== ARV1 (Protein ARV1), Homo sapiens [Q9H2C2] ==

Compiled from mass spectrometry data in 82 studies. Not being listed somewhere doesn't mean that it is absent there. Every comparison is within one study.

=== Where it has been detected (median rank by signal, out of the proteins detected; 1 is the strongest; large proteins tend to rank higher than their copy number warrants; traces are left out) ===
* LS174T cells [no. 2800 of 6000 (1 study)]
* A549 cells (Homo sapiens with Influenza A virus) [no. 3900 of 8600 (3 studies, 2800 to 5200)]
* A673 cells [no. 3600 of 6300 (1 study)]
* 1BR3-hTERT cells [no. 3900 of 7400 (1 study)]
* MCF7 cells [no. 4200 of 8400 (2 studies, 2700 to 5700)]
* RCC4 cells [no. 3700 of 6300 (1 study)]
* Flp-In T-REx 293 cells [no. 4500 of 8300 (1 study)]
* HEK293T cells [no. 4200 of 7100 (6 studies, 2200 to 6000)]
* K029A cells [no. 4100 of 6600 (1 study)]
* A549 cells (Homo sapiens with Simian adenovirus Y25 with Severe acute respiratory syndrome coronavirus 2) [no. 4100 of 6400 (1 study)]
* T-REx-293 cells [no. 4900 of 8900 (1 study)]
* U937 cells [no. 4500 of 7300 (1 study)]
* CD4+ T cells [no. 4600 of 7700 (1 study)]
* OV231 cells [no. 4500 of 7200 (1 study)]
* K562 cells [no. 4700 of 7700 (5 studies, 3800 to 5300)]
* mesenchymal stem cells [no. 4500 of 6800 (1 study)]
* 293T cells [no. 4800 of 7600 (1 study)]
* N/TERT-1 keratinocytes [no. 4600 of 6900 (1 study)]
* HEK293 cells [no. 4800 of 7500 (7 studies, 3800 to 7200)]
* Huh7 cells (Homo sapiens with Severe acute respiratory syndrome coronavirus 2) [no. 4900 of 7600 (1 study)]
* 293T cells (Homo sapiens with Severe acute respiratory syndrome coronavirus 2) [no. 4900 of 7600 (1 study)]
* MDA-MB-231 cells [no. 5000 of 7700 (1 study)]
* MCF7 and T47D cells [no. 4900 of 7400 (1 study)]
* cultured breast cell line [no. 4800 of 6900 (1 study)]
* Huh7 cells [no. 5100 of 7900 (2 studies, 5000 to 5300)]
* HMy2.C1R cells [no. 5200 of 7700 (1 study)]
* A549 cells [no. 5400 of 8100 (4 studies, 4200 to 5500)]
* SH-SY5Y cells [no. 5800 of 9400 (1 study)]
* PANC-1 cells [no. 5600 of 8400 (1 study)]
* D283 Med cells [no. 6000 of 9600 (1 study)]
* HT-1080 cells [no. 5800 of 8900 (1 study)]
* kidney tubular epithelial cells [no. 6100 of 9200 (1 study)]

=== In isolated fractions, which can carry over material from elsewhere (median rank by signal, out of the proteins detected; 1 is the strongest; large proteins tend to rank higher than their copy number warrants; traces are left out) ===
* SW480 cells, culture medium [no. 960 of 5100 (1 study)]
* A549 cells, late endosomes (Homo sapiens with Influenza A virus) [no. 1500 of 7200 (1 study)]
* A549 cells, early endosomes (Homo sapiens with Influenza A virus) [no. 2200 of 7400 (1 study)]

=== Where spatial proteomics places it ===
* endoplasmic reticulum [Flp-In 293 cells, U2OS cells, HEK293 cells, A549 cells]
* endoplasmic reticulum, including peroxisome [HCC827 cells, NCI-H322 cells, U251 cells]

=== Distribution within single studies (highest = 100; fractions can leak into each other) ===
* biliary tract cancer cell lines 100, central nervous system cancer cell lines 99, soft tissue cancer cell lines 80, skin cancer cell lines 66, down to haematopoietic and lymphoid cancer cell lines 38
* T47D cells 100, HCC1419 cells 91, SUM149PT cells 90, MDA-MB-157 cells 74, down to HCC1143 cells 31
* A3 cells 100, KARPAS-45 cells 84, 697 cells 79, COG-LL-332h cells 76, down to HPB-ALL cells 33

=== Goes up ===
* osteogenic induction for 14 days vs growth medium (day 0), mock control cells — human ASC/TERT1 adipose-derived mesenchymal stem cells carrying an empty vector — quantified only in mock day 14 (n=3)
* EBV infection (2 days) vs uninfected — primary B cells isolated from human peripheral blood and cultured — 1.7x (n=3)
* EBV infection (4 days) vs uninfected — primary B cells isolated from human peripheral blood and cultured — 3.1x (n=3)
* EBV infection (7 days) vs uninfected — primary B cells isolated from human peripheral blood and cultured — 3.5x (n=3)
* EBV infection (14 days) vs uninfected — primary B cells isolated from human peripheral blood and cultured — 3.5x (n=3)
* EBV infection (28 days) vs uninfected — primary B cells isolated from human peripheral blood and cultured — 3.5x (n=3)
* E326K GCase overexpression vs empty vector — human Flp-In T-REx HEK293 cells inducibly expressing V5-FLAG-tagged GCase or empty vector — 1.5x (n=2)
* MARCHF6 knockout vs non-targeting control — human HEK293T cells — 1.7x (n=3)
* iPSC 201B7 vs parental dermal fibroblasts — human induced pluripotent stem cells 201B7 vs human dermal fibroblasts HDF1388 in culture — 4.1x (n=3)
* day 4 of differentiation vs day 0 iPSCs — human Ff-I01 iPSCs differentiated into hepatocyte-like cells in 2D culture — 2.9x (n=2)
* day 7 of differentiation vs day 0 iPSCs — human Ff-I01 iPSCs differentiated into hepatocyte-like cells in 2D culture — 2.4x (n=3)
* day 9 of differentiation vs day 0 iPSCs — human Ff-I01 iPSCs differentiated into hepatocyte-like cells in 2D culture — 2.1x (n=3)
* day 11 of differentiation vs day 0 iPSCs — human Ff-I01 iPSCs differentiated into hepatocyte-like cells in 2D culture — 2.6x (n=3); this study has 3 more such comparisons
* STARD7 shRNA knockdown vs control shRNA — human MCF7 breast cancer cells — 1.9x (n=3)
* JWJ-01-306 (5 days) vs DMSO — human pancreatic ductal adenocarcinoma cells — 1.6x (n=3)
* 2% DMSO vs N2B27 medium without DMSO — human naive pluripotent stem cells differentiated in 2D culture toward trophectoderm — 1.7x

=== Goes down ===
* gemcitabine (20 nM, 24 h) vs untreated — human A375 melanoma cells — 1.9x (n=3)
* heat shock vs control — crude chromatin fraction of human HEK293 cells — 1.6x (n=3)
* BI03058451 (1 µM, 24 h) vs DMSO — human HEK293 cells — 1.5x (n=3)
* cycloheximide (100 µg/ml, 24 h) vs DMSO — human HEK293 cells — 1.5x (n=3)
* CC-885 (1 µM, 24 h) vs DMSO — human HEK293 cells — 1.5x (n=3)
* chronic heat stress 39 °C for 4 days vs 37 °C, Hsp90α knockout — human HEK293T cells — 1.9x (n=3)
* chronic heat stress 39 °C for 1 day vs 37 °C, Hsp90β knockout — human HEK293T cells — 1.9x (n=3)
* chronic heat stress 39 °C for 4 days vs 37 °C, Hsp90β knockout — human HEK293T cells — 2.3x (n=3)
* TIMMDC1 knockout vs wild type — human HEK293T cells — 1.5x (n=3)
* 10 mM FAC with copper vs untreated — human Huh7 hepatoma cells — 2.3x (n=4)
* 10 mM FAC with copper vs 10 mM FAC alone — human Huh7 hepatoma cells — 2x (n=4)
* induced hepatocytes vs iPSCs, both control — induced hepatocytes differentiated from human iPSCs in culture vs human induced pluripotent stem cells — 1.9x (n=5)
* day 7 of neuronal differentiation vs undifferentiated iPSCs — human KOLF2.1J iPSCs differentiated into neurons in culture — 1.8x (n=5)
* day 10 of neuronal differentiation vs undifferentiated iPSCs — human KOLF2.1J iPSCs differentiated into neurons in culture — 1.9x (n=5)
* day 14 of neuronal differentiation vs undifferentiated iPSCs — human KOLF2.1J iPSCs differentiated into neurons in culture — 2.3x (n=5)
* day 21 of neuronal differentiation vs undifferentiated iPSCs — human KOLF2.1J iPSCs differentiated into neurons in culture — 2.5x (n=5)
* day 28 of neuronal differentiation vs undifferentiated iPSCs — human KOLF2.1J iPSCs differentiated into neurons in culture — 3.4x (n=5)
* chronic BRAF-inhibitor resistant vs parental, both DMSO-treated — human K029A melanoma cells — 1.8x (n=3)
* CDS2 knockout vs control sgRNA — human K562 leukemia cells — 1.8x (n=4)
* pomalidomide (24 h) vs DMSO — human MM.1S multiple myeloma cells — 1.7x (n=2)
* YKL-06-102 (24 h) vs DMSO — human MM.1S multiple myeloma cells — 1.6x (n=2)
* dexamethasone plus spironolactone 10 µM vs solvent control — human MM1.S multiple myeloma cells — 2x (n=4)
* 5 uM brequinar (7 days) vs DMSO — human PaTu-8902 pancreatic cancer cells — 1.7x (n=3)
* SW620 vs SW480 cells — human SW620 colorectal adenocarcinoma cells vs human SW480 colorectal adenocarcinoma cells — 1.5x (n=3)
* temozolomide for 6 days vs untreated — human U251 glioblastoma cells under continuous temozolomide treatment — 2.8x (n=5)

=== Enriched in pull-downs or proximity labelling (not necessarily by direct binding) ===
* wild-type GCase pull-down vs empty vector control — anti-FLAG pull-downs from human Flp-In T-REx HEK293 cells inducibly expressing V5-FLAG-tagged GCase or empty vector — 12x (n=2)
* E326K GCase pull-down vs empty vector control — anti-FLAG pull-downs from human Flp-In T-REx HEK293 cells inducibly expressing V5-FLAG-tagged GCase or empty vector — 14x (n=2)
* L444P GCase pull-down vs empty vector control — anti-FLAG pull-downs from human Flp-In T-REx HEK293 cells inducibly expressing V5-FLAG-tagged GCase or empty vector — 7.6x (n=2)
* TurboID-TMEM120A vs TurboID-NES — streptavidin pull-downs from ER membrane fractions of human HEK293T cells treated with oleic acid — 4.9x (n=3)
* E273T envelope pull-down vs control pull-down — anti-FLAG pull-downs from human Huh7 cells expressing FLAG-tagged dengue virus envelope protein — quantified only in Huh7 E273T (n=3)

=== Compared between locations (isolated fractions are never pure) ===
* late vs early endosomes, infected without amphotericin B — Homo sapiens A549 cells — 1.7x higher (n=3)